# Protein abundance in human MOLM-13 acute myeloid leukemia cells (rows 1–426 of 3839)

MOLM-13 is a human acute myeloid leukemia line with monocytic features. It carries an MLL-AF9 (KMT2A-MLLT3) fusion and an internal tandem duplication in FLT3. Whole-cell lysates were digested, fractionated at high pH and analysed by label-free mass spectrometry, with the aim of detecting peptides encoded by long non-coding RNAs.

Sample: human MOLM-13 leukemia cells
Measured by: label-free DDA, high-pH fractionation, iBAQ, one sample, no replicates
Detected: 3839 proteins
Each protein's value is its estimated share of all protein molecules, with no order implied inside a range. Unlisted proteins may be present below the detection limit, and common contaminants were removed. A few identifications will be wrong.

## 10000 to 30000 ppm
ACTB (Actin, cytoplasmic 1)
GAPDH (Glyceraldehyde-3-phosphate dehydrogenase)
H2AC14/H2AC11/H2AJ/… (Histone H2A type 1-J)
H2BC4/H2BC12 (Histone H2B type 1-C/E/F/G/I)
H3-3A (Histone H3.3)
H4C1 (Histone H4)
HSPE1 (10 kDa heat shock protein, mitochondrial)
MIF (Macrophage migration inhibitory factor)
PFN1 (Profilin-1)
RPLP2 (Large ribosomal subunit protein P2)
TUBA1B/TUBA4A (Tubulin alpha-1B chain)
TUBB4B/TUBB4A (Tubulin beta-4B chain)

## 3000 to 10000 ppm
ALDOA (Fructose-bisphosphate aldolase A)
ATP5F1B (ATP synthase F(1) complex subunit beta, mitochondrial)
CFL1 (Cofilin-1)
CIRBP (Cold-inducible RNA-binding protein)
EEF1A1 (Elongation factor 1-alpha 1)
EEF2 (Elongation factor 2)
ENO1 (Alpha-enolase)
ERH (Enhancer of rudimentary homolog)
FABP5 (Fatty acid-binding protein 5)
FKBP1A (Peptidyl-prolyl cis-trans isomerase FKBP1A)
GSTP1 (Glutathione S-transferase P)
H1-2/H1-4/H1-3 (Histone H1.2)
HNRNPA1 (Heterogeneous nuclear ribonucleoprotein A1)
HNRNPA2B1 (Heterogeneous nuclear ribonucleoproteins A2/B1)
HNRNPC (Heterogeneous nuclear ribonucleoproteins C1/C2)
HNRNPD (Heterogeneous nuclear ribonucleoprotein D0)
HSP90AB1 (Heat shock protein HSP 90-beta)
HSPA8 (Heat shock cognate 71 kDa protein)
HSPD1 (60 kDa heat shock protein, mitochondrial)
LDHA (L-lactate dehydrogenase A chain)
LDHB (L-lactate dehydrogenase B chain)
NACA (Nascent polypeptide-associated complex subunit alpha)
PEBP1 (Phosphatidylethanolamine-binding protein 1)
PGAM1 (Phosphoglycerate mutase 1)
PGK1 (Phosphoglycerate kinase 1)
PKM (Pyruvate kinase PKM)
PPIA (Peptidyl-prolyl cis-trans isomerase A)
PRDX1 (Peroxiredoxin-1)
PRDX6 (Peroxiredoxin-6)
RAC2 (Ras-related C3 botulinum toxin substrate 2)
RAN (GTP-binding nuclear protein Ran)
RPL12 (Large ribosomal subunit protein uL11)
RPL14 (Large ribosomal subunit protein eL14)
RPL18 (Large ribosomal subunit protein eL18)
RPL18A (Large ribosomal subunit protein eL20)
RPL22 (Large ribosomal subunit protein eL22)
RPL23A (Large ribosomal subunit protein uL23)
RPL27A (Large ribosomal subunit protein uL15)
RPLP1 (Large ribosomal subunit protein P1)
RPS12 (Small ribosomal subunit protein eS12)
RPS14 (Small ribosomal subunit protein uS11)
RPS17 (Small ribosomal subunit protein eS17)
RPS25 (Small ribosomal subunit protein eS25)
RPS27A/UBA52 (Ubiquitin-ribosomal protein eS31 fusion protein)
RPS3 (Small ribosomal subunit protein uS3)
RPS5 (Small ribosomal subunit protein uS7)
RPS8 (Small ribosomal subunit protein eS8)
RPSA (Small ribosomal subunit protein uS2)
ST13P4/ST13 (Putative protein FAM10A4)
TPI1 (Triosephosphate isomerase)
TPT1 (Translationally-controlled tumor protein)
TUBB (Tubulin beta chain)
YWHAZ (14-3-3 protein zeta/delta)

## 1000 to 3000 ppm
A8K6Q8 (Transferrin receptor protein 1)
ACAT1 (Acetyl-CoA acetyltransferase, mitochondrial)
ACTN4 (Alpha-actinin-4)
AHCY (Adenosylhomocysteinase)
ANP32A (Acidic leucine-rich nuclear phosphoprotein 32 family member A)
ANP32B (Acidic leucine-rich nuclear phosphoprotein 32 family member B)
ANP32E (Acidic leucine-rich nuclear phosphoprotein 32 family member E)
ANXA1 (Annexin A1)
APEX1 (DNA repair nuclease/redox regulator APEX1)
ARF1/ARF3 (ADP-ribosylation factor 1)
ARHGDIA (Rho GDP-dissociation inhibitor 1)
ARHGDIB (Rho GDP-dissociation inhibitor 2)
ARPC4 (Actin-related protein 2/3 complex subunit 4)
ATIC (Bifunctional purine biosynthesis protein ATIC)
ATP5F1A (ATP synthase F(1) complex subunit alpha, mitochondrial)
ATP5MG (ATP synthase F(0) complex subunit g, mitochondrial)
ATP5MK (ATP synthase F(0) complex subunit k, mitochondrial)
ATP5PO (ATP synthase peripheral stalk subunit OSCP, mitochondrial)
CALM3/CALM2/CALM1 (Calmodulin-3)
CANX (Calnexin)
CAPZA1 (F-actin-capping protein subunit alpha-1)
CBX3 (Chromobox protein homolog 3)
CCT2 (T-complex protein 1 subunit beta)
CCT3 (T-complex protein 1 subunit gamma)
CCT4 (T-complex protein 1 subunit delta)
CCT5 (T-complex protein 1 subunit epsilon)
CCT6A (T-complex protein 1 subunit zeta)
CCT7 (T-complex protein 1 subunit eta)
CCT8 (T-complex protein 1 subunit theta)
CLIC1 (Chloride intracellular channel protein 1)
CLNS1A (Methylosome subunit pICln)
CORO1A (Coronin-1A)
COX5B (Cytochrome c oxidase subunit 5B, mitochondrial)
DDT/DDTL (D-dopachrome decarboxylase)
DDX17 (Probable ATP-dependent RNA helicase DDX17)
DDX39B (Spliceosome RNA helicase DDX39B)
DUT (Deoxyuridine 5'-triphosphate nucleotidohydrolase)
EEF1B2 (Elongation factor 1-beta)
EEF1D (Elongation factor 1-delta)
EEF1G (Elongation factor 1-gamma)
EIF4A1 (Eukaryotic initiation factor 4A-I)
EIF5A/EIF5AL1 (Eukaryotic translation initiation factor 5A-1)
ELAVL1 (ELAV-like protein 1)
ELOB (Elongin-B)
FASN (Fatty acid synthase)
FAU (Ubiquitin-like FUBI-ribosomal protein eS30 fusion protein)
FSCN1 (Fascin)
GDI2 (Rab GDP dissociation inhibitor beta)
GMFG (Glia maturation factor gamma)
GNB1 (Guanine nucleotide-binding protein G(I)/G(S)/G(T) subunit beta-1)
GOT2 (Aspartate aminotransferase, mitochondrial)
GPI (Glucose-6-phosphate isomerase)
H2AZ2/H2AZ1 (Histone H2A.V)
HMGB1/HMGB1P1 (High mobility group protein B1)
HMGB2 (High mobility group protein B2)
HNRNPA3 (Heterogeneous nuclear ribonucleoprotein A3)
HNRNPAB (Heterogeneous nuclear ribonucleoprotein A/B)
HNRNPH1 (Heterogeneous nuclear ribonucleoprotein H)
HNRNPK (Heterogeneous nuclear ribonucleoprotein K)
HNRNPL (Heterogeneous nuclear ribonucleoprotein L)
HNRNPM (Heterogeneous nuclear ribonucleoprotein M)
HNRNPU (Heterogeneous nuclear ribonucleoprotein U)
HSP90AA1 (Heat shock protein HSP 90-alpha)
HSPA5 (Endoplasmic reticulum chaperone BiP)
HSPA9 (Stress-70 protein, mitochondrial)
KPNA2 (Importin subunit alpha-1)
LCP1 (Plastin-2)
LGALS1 (Galectin-1)
MDH1 (Malate dehydrogenase, cytoplasmic)
MDH2 (Malate dehydrogenase, mitochondrial)
MSN (Moesin)
MTPN (Myotrophin)
NAP1L1 (Nucleosome assembly protein 1-like 1)
NCL (Nucleolin)
NDUFA4 (Cytochrome c oxidase subunit NDUFA4)
NME2 (Nucleoside diphosphate kinase B)
NUDT5 (ADP-sugar pyrophosphatase)
PABPC4 (Polyadenylate-binding protein 4)
PAICS (Bifunctional phosphoribosylaminoimidazole carboxylase/phosphoribosylaminoimidazole succinocarboxamide synthetase)
PCBP2 (Poly(rC)-binding protein 2)
PDIA3 (Protein disulfide-isomerase A3)
PDIA6 (Protein disulfide-isomerase A6)
PGD (6-phosphogluconate dehydrogenase, decarboxylating)
PHB1 (Prohibitin 1)
PPA1 (Inorganic pyrophosphatase)
PPIB (Peptidyl-prolyl cis-trans isomerase B)
PPP1CA/PPP1CC (Serine/threonine-protein phosphatase PP1-alpha catalytic subunit)
PRDX5 (Peroxiredoxin-5, mitochondrial)
PSMA6 (Proteasome subunit alpha type-6)
PSMA7/PSMA8 (Proteasome subunit alpha type-7)
RAB6A (Ras-related protein Rab-6A)
RAB7A (Ras-related protein Rab-7a)
RACK1 (Small ribosomal subunit protein RACK1)
RANBP1 (Ran-specific GTPase-activating protein)
RAP1B/RAP1BL (Ras-related protein Rap-1b)
RBM3 (RNA-binding protein 3)
RBMX/RBMXL1 (RNA-binding motif protein, X chromosome)
RHOA (Transforming protein RhoA)
RPL10 (Ribosomal protein L10)
RPL10A (Large ribosomal subunit protein uL1)
RPL11 (Large ribosomal subunit protein uL5)
RPL13A (Large ribosomal subunit protein uL13)
RPL17 (Large ribosomal subunit protein uL22)
RPL21 (Large ribosomal subunit protein eL21)
RPL24 (Large ribosomal subunit protein eL24)
RPL3 (Large ribosomal subunit protein uL3)
RPL30 (Large ribosomal subunit protein eL30)
RPL32 (Large ribosomal subunit protein eL32)
RPL35 (Large ribosomal subunit protein uL29)
RPL36 (Large ribosomal subunit protein eL36)
RPL37A (Large ribosomal subunit protein eL43)
RPL4 (Large ribosomal subunit protein uL4)
RPL5 (Large ribosomal subunit protein uL18)
RPL6 (Large ribosomal subunit protein eL6)
RPL7 (Large ribosomal subunit protein uL30)
RPL8 (Large ribosomal subunit protein uL2)
RPL9 (Large ribosomal subunit protein uL6)
RPS10/RPS10P5 (Small ribosomal subunit protein eS10)
RPS13 (Small ribosomal subunit protein uS15)
RPS16 (Small ribosomal subunit protein uS9)
RPS19 (Small ribosomal subunit protein eS19)
RPS2 (Small ribosomal subunit protein uS5)
RPS20 (Small ribosomal subunit protein uS10)
RPS23 (Small ribosomal subunit protein uS12)
RPS27L (Ribosomal protein eS27-like)
RPS4X/RPS4Y1 (Small ribosomal subunit protein eS4, X isoform)
RPS6 (Small ribosomal subunit protein eS6)
RPS9 (Small ribosomal subunit protein uS4)
RUVBL2 (RuvB-like 2)
S100A11 (Protein S100-A11)
SH3BGRL (Adapter SH3BGRL)
SLC25A3 (Solute carrier family 25 member 3)
SLC25A5 (ADP/ATP translocase 2)
SLIRP (SRA stem-loop-interacting RNA-binding protein, mitochondrial)
SNRPD1 (Small nuclear ribonucleoprotein Sm D1)
SNRPD2 (Small nuclear ribonucleoprotein Sm D2)
SNRPD3 (Small nuclear ribonucleoprotein Sm D3)
SOD1 (Superoxide dismutase [Cu-Zn])
SPCS1 (Signal peptidase complex subunit 1)
SRP14 (Signal recognition particle 14 kDa protein)
SRSF7/SRSF3 (Serine/arginine-rich splicing factor 7)
SSR4 (Translocon-associated protein subunit delta)
STIP1 (Stress-induced-phosphoprotein 1)
STMN1 (Stathmin)
SUB1 (Activated RNA polymerase II transcriptional coactivator p15)
TAGLN2 (Transgelin-2)
TALDO1 (Transaldolase)
TCP1 (T-complex protein 1 subunit alpha)
TIMM13 (Mitochondrial import inner membrane translocase subunit Tim13)
TMEM109 (Voltage-gated monoatomic cation channel TMEM109)
TMSB4X (Thymosin beta-4)
VCP (Transitional endoplasmic reticulum ATPase)
VDAC1 (Non-selective voltage-gated ion channel VDAC1)
VDAC2 (Non-selective voltage-gated ion channel VDAC2)

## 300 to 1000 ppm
ACOT7 (Cytosolic acyl coenzyme A thioester hydrolase)
ACP1 (Low molecular weight phosphotyrosine protein phosphatase)
ACTR2 (Actin-related protein 2)
ACTR3 (Actin-related protein 3)
ADSS2 (Adenylosuccinate synthetase isozyme 2)
AK2 (Adenylate kinase 2, mitochondrial)
ARPC3 (Actin-related protein 2/3 complex subunit 3)
ATP1A1 (Sodium/potassium-transporting ATPase subunit alpha-1)
ATP1B3 (Sodium/potassium-transporting ATPase subunit beta-3)
ATP5F1C (ATP synthase F(1) complex subunit gamma, mitochondrial)
BLTP3A (Bridge-like lipid transfer protein family member 3A)
C1QBP (Complement component 1 Q subcomponent-binding protein, mitochondrial)
CA2 (Carbonic anhydrase 2)
CAP1 (Adenylyl cyclase-associated protein 1)
CAPG (Macrophage-capping protein)
CAPN1 (Calpain-1 catalytic subunit)
CAPRIN1 (Caprin-1)
CAPZB (F-actin-capping protein subunit beta)
CDC42 (Cell division control protein 42 homolog)
CDK1 (Cyclin-dependent kinase 1)
CHCHD2/CHCHD2P9 (Coiled-coil-helix-coiled-coil-helix domain-containing protein 2)
CHORDC1 (Cysteine and histidine-rich domain-containing protein 1)
CLTC (Clathrin heavy chain 1)
COX17 (Cytochrome c oxidase copper chaperone)
COX4I1 (Cytochrome c oxidase subunit 4 isoform 1, mitochondrial)
COX5A (Cytochrome c oxidase subunit 5A, mitochondrial)
COX6B1 (Cytochrome c oxidase subunit 6B1)
COX7A2 (Cytochrome c oxidase subunit 7A2, mitochondrial)
CRKL (Crk-like protein)
CS (Citrate synthase, mitochondrial)
CSK (Tyrosine-protein kinase CSK)
CYB5R3 (NADH-cytochrome b5 reductase 3)
CYCS (Cytochrome c)
DAD1 (Dolichyl-diphosphooligosaccharide--protein glycosyltransferase subunit DAD1)
DAZAP1 (DAZ-associated protein 1)
DDX21 (Nucleolar RNA helicase 2)
DDX5 (Probable ATP-dependent RNA helicase DDX5)
DHX15 (ATP-dependent RNA helicase DHX15)
DHX9 (ATP-dependent RNA helicase A)
DLAT (Dihydrolipoyllysine-residue acetyltransferase component of pyruvate dehydrogenase complex, mitochondrial)
DLST (Dihydrolipoyllysine-residue succinyltransferase component of 2-oxoglutarate dehydrogenase complex, mitochondrial)
DNAJA1 (DnaJ homolog subfamily A member 1)
DYNLRB1/DYNLRB2 (Dynein light chain roadblock-type 1)
ECHS1 (Enoyl-CoA hydratase, mitochondrial)
EEF1E1 (Eukaryotic translation elongation factor 1 epsilon-1)
EIF1/EIF1B (Eukaryotic translation initiation factor 1)
EIF2S3/EIF2S3B (Eukaryotic translation initiation factor 2 subunit 3)
EIF3J (Eukaryotic translation initiation factor 3 subunit J)
EIF3K (Eukaryotic translation initiation factor 3 subunit K)
EIF4A3 (Eukaryotic initiation factor 4A-III)
EIF5 (Eukaryotic translation initiation factor 5)
EIF6 (Eukaryotic translation initiation factor 6)
ELOC (Elongin-C)
ERP29 (Endoplasmic reticulum resident protein 29)
ESD (S-formylglutathione hydrolase)
ETFA (Electron transfer flavoprotein subunit alpha, mitochondrial)
ETFB (Electron transfer flavoprotein subunit beta)
F4ZW66 (NF110b)
FDPS (Farnesyl pyrophosphate synthase)
FEN1 (Flap endonuclease 1)
FERMT3 (Fermitin family homolog 3)
FKBP2 (Peptidyl-prolyl cis-trans isomerase FKBP2)
FKBP4 (Peptidyl-prolyl cis-trans isomerase FKBP4)
FUBP1 (Far upstream element-binding protein 1)
FUS (RNA-binding protein FUS)
GANAB (Neutral alpha-glucosidase AB)
GART (Trifunctional purine biosynthetic protein adenosine-3)
GGH (Gamma-glutamyl hydrolase)
GLRX5 (Glutaredoxin-related protein 5, mitochondrial)
GNAI2 (Guanine nucleotide-binding protein G(i) subunit alpha-2)
GRB2 (Growth factor receptor-bound protein 2)
GSTO1 (Glutathione S-transferase omega-1)
H1-5 (Histone H1.5)
HNRNPA0 (Heterogeneous nuclear ribonucleoprotein A0)
HNRNPH3 (Heterogeneous nuclear ribonucleoprotein H3)
HNRNPR (Heterogeneous nuclear ribonucleoprotein R)
HPRT1 (Hypoxanthine-guanine phosphoribosyltransferase)
HSD17B10 (3-hydroxyacyl-CoA dehydrogenase type-2)
HSP90B1 (Endoplasmin)
HSPA6/HSPA7 (Heat shock 70 kDa protein 6)
HSPH1 (Heat shock protein 105 kDa)
ILF2 (Interleukin enhancer-binding factor 2)
IMPDH2 (Inosine-5'-monophosphate dehydrogenase 2)
KHDRBS1 (KH domain-containing, RNA-binding, signal transduction-associated protein 1)
KHSRP (Far upstream element-binding protein 2)
KPNB1 (Importin subunit beta-1)
LAMTOR1 (Ragulator complex protein LAMTOR1)
LAMTOR5 (Ragulator complex protein LAMTOR5)
LMNB1 (Lamin-B1)
LMNB2 (Lamin-B2)
LRPPRC (Leucine-rich PPR motif-containing protein, mitochondrial)
LRRC59 (Leucine-rich repeat-containing protein 59)
LTA4H (Leukotriene A-4 hydrolase)
LYPLA1 (Acyl-protein thioesterase 1)
MACROD1 (ADP-ribose glycohydrolase MACROD1)
MGST1 (Microsomal glutathione S-transferase 1)
MSI2 (RNA-binding protein Musashi homolog 2)
MT-CO2 (Cytochrome c oxidase subunit 2)
MTHFD1 (C-1-tetrahydrofolate synthase, cytoplasmic)
MYH9 (Myosin-9)
MYL12A/MYL9/MYL12B (Myosin regulatory light chain 12A)
MYL6 (Myosin light polypeptide 6)
NASP (Nuclear autoantigenic sperm protein)
NDUFA5 (NADH dehydrogenase [ubiquinone] 1 alpha subcomplex subunit 5)
NDUFA8 (NADH dehydrogenase [ubiquinone] 1 alpha subcomplex subunit 8)
NDUFAB1 (Acyl carrier protein, mitochondrial)
NDUFB10 (NADH dehydrogenase [ubiquinone] 1 beta subcomplex subunit 10)
NONO (Non-POU domain-containing octamer-binding protein)
NOP58 (Nucleolar protein 58)
NUDC (Nuclear migration protein nudC)
OTUB1 (Ubiquitin thioesterase OTUB1)
PA2G4 (Proliferation-associated protein 2G4)
PABPC1 (Polyadenylate-binding protein 1)
PABPN1 (Polyadenylate-binding protein 2)
PARK7 (Parkinson disease protein 7)
PARP1 (Poly [ADP-ribose] polymerase 1)
PCBP1 (Poly(rC)-binding protein 1)
PCNA (Proliferating cell nuclear antigen)
PDCD5 (Programmed cell death protein 5)
PDHA1 (Pyruvate dehydrogenase E1 component subunit alpha, somatic form, mitochondrial)
PFDN2 (Prefoldin subunit 2)
PFKP (ATP-dependent 6-phosphofructokinase, platelet type)
PHB2 (Prohibitin-2)
PNP (Purine nucleoside phosphorylase)
PRDX3 (Thioredoxin-dependent peroxide reductase, mitochondrial)
PRDX4 (Peroxiredoxin-4)
PRKCSH (Glucosidase 2 subunit beta)
PRMT1 (Protein arginine N-methyltransferase 1)
PRPS1/PRPS1L1 (Ribose-phosphate pyrophosphokinase 1)
PSAT1 (Phosphoserine aminotransferase)
PSMA3 (Proteasome subunit alpha type-3)
PSMA4 (Proteasome subunit alpha type-4)
PSMA5 (Proteasome subunit alpha type-5)
PSMB1 (Proteasome subunit beta type-1)
PSMB5 (Proteasome subunit beta type-5)
PSMB6 (Proteasome subunit beta type-6)
PSMC1 (26S proteasome regulatory subunit 4)
PSMC6 (26S proteasome regulatory subunit 10B)
PSMD11 (26S proteasome non-ATPase regulatory subunit 11)
PSMD9 (26S proteasome non-ATPase regulatory subunit 9)
PSME1 (Proteasome activator complex subunit 1)
PTBP1 (Polypyrimidine tract-binding protein 1)
RAB10 (Ras-related protein Rab-10)
RAB11A/RAB11B (Ras-related protein Rab-11A)
RAB14 (Ras-related protein Rab-14)
RAB2A (Ras-related protein Rab-2A)
RAB5C (Ras-related protein Rab-5C)
RALY (RNA-binding protein Raly)
RANGAP1 (Ran GTPase-activating protein 1)
RBBP4 (Histone-binding protein RBBP4)
RNH1 (Ribonuclease inhibitor)
RPA3 (Replication protein A 14 kDa subunit)
RPL13 (Large ribosomal subunit protein eL13)
RPL15 (Large ribosomal subunit protein eL15)
RPL23 (Large ribosomal subunit protein uL14)
RPL38 (Large ribosomal subunit protein eL38)
RPL7A (Large ribosomal subunit protein eL8)
RPLP0 (Large ribosomal subunit protein uL10)
RPN1 (Dolichyl-diphosphooligosaccharide--protein glycosyltransferase subunit 1)
RPN2 (Dolichyl-diphosphooligosaccharide--protein glycosyltransferase subunit 2)
RPS11 (Small ribosomal subunit protein uS17)
RPS21 (Small ribosomal subunit protein eS21)
RPS24 (Small ribosomal subunit protein eS24)
RPS3A (Small ribosomal subunit protein eS1)
RTN3 (Reticulon-3)
RTN4 (Reticulon-4)
RUVBL1 (RuvB-like 1)
SERBP1 (SERPINE1 mRNA-binding protein 1)
SF3B3 (Splicing factor 3B subunit 3)
SFPQ (Splicing factor, proline- and glutamine-rich)
SFXN1 (Sideroflexin-1)
SKP1 (S-phase kinase-associated protein 1)
SLC25A10 (Mitochondrial dicarboxylate carrier)
SLC25A6 (ADP/ATP translocase 3)
SPN (Leukosialin)
SRI (Sorcin)
SRSF1 (Serine/arginine-rich splicing factor 1)
SRSF9 (Serine/arginine-rich splicing factor 9)
SSRP1 (FACT complex subunit SSRP1)
SYNCRIP (Synaptotagmin binding cytoplasmic RNA interacting protein)
TCEA1 (Transcription elongation factor A protein 1)
TMCO1 (Calcium load-activated calcium channel)
TMED10 (Transmembrane emp24 domain-containing protein 10)
TMEM33 (Transmembrane protein 33)
TMX1 (Thioredoxin-related transmembrane protein 1)
TNPO1 (Transportin-1)
TOMM40 (Mitochondrial import receptor subunit TOM40 homolog)
TPM4/TPM2 (Tropomyosin alpha-4 chain)
TRIM28 (Transcription intermediary factor 1-beta)
TSN (Translin)
TUFM (Elongation factor Tu, mitochondrial)
TXN (Thioredoxin)
U2AF2 (Splicing factor U2AF 65 kDa subunit)
UBA1 (Ubiquitin-like modifier-activating enzyme 1)
UBE2K (Ubiquitin-conjugating enzyme E2 K)
UQCRB (Cytochrome b-c1 complex subunit 7)
VAPA (Vesicle-associated membrane protein-associated protein A)
VDAC3 (Non-selective voltage-gated ion channel VDAC3)
XRCC5 (X-ray repair cross-complementing protein 5)
XRCC6 (X-ray repair cross-complementing protein 6)
YARS1 (Tyrosine--tRNA ligase, cytoplasmic)
YBX1 (Y-box-binding protein 1)
YWHAB (14-3-3 protein beta/alpha)
YWHAE (14-3-3 protein epsilon)
YWHAG (14-3-3 protein gamma)
YWHAQ (14-3-3 protein theta)
ZNF207 (BUB3-interacting and GLEBS motif-containing protein ZNF207)

Histones, cytoskeletal proteins, ribosomal proteins and glycolytic enzymes dominate the top of the list. The fatty acid-binding protein FABP5 is also among the most abundant proteins in these cells.